# nanK (N-acetylmannosamine kinase), Escherichia coli [P45425]

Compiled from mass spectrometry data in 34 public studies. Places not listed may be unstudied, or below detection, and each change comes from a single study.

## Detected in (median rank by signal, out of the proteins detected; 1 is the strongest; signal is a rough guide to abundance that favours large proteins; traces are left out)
- cultured cells (Escherichia coli with Escherichia virus T7) [#770 of 2700 (1 study)]
- cultured cells [#1000 of 1900 (29 studies, middle half 610 to 1200)]
- cultured cells (Escherichia coli with Escherichia phage hildybeyeler) [#1600 of 2400 (1 study)]

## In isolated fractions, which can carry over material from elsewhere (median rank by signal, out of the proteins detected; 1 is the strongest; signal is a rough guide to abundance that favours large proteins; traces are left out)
- cultured cells, insoluble fraction [#280 of 1100 (1 study)]

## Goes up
- dnaKJ deletion vs wild type — Escherichia coli MG1655 cells grown in LB — 2.6x (n=2)
- periplasmic hGH production (Hbp signal peptide) vs empty vector — Escherichia coli W3110 Δrha cells carrying a rhamnose-inducible expression vector, grown in LB — 1.8x (n=3)

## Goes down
- 90 min outgrowth vs stationary phase (0 min) — Escherichia coli K-12 cells growing in LB — 4.4x (n=2)
- nitroxoline-resistant mutant M1 vs wild type — Escherichia coli ATCC 25922 grown to early stationary phase in Mueller-Hinton broth — 1.7x (n=4)
- nitroxoline-resistant mutant M7 vs wild type — Escherichia coli ATCC 25922 grown to early stationary phase in Mueller-Hinton broth — 2.6x (n=4)
- nitroxoline-resistant mutant M10 vs wild type — Escherichia coli ATCC 25922 grown to early stationary phase in Mueller-Hinton broth — 1.7x (n=4)
- tusA deletion vs wild type — Escherichia coli BW25113 cells grown anaerobically in LB with nitrate — 2.6x (n=3)
- tolC ybjP double deletion vs wild type, exponential phase — Escherichia coli BW25113 cells grown in Mueller Hinton broth, exponential phase — 2x (n=3)

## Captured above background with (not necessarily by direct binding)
- phosphohistidine analog probe pull-down vs methyl control probe pull-down — photoaffinity probe streptavidin pull-downs from Escherichia coli K-12 lysate — 2.1x (n=3)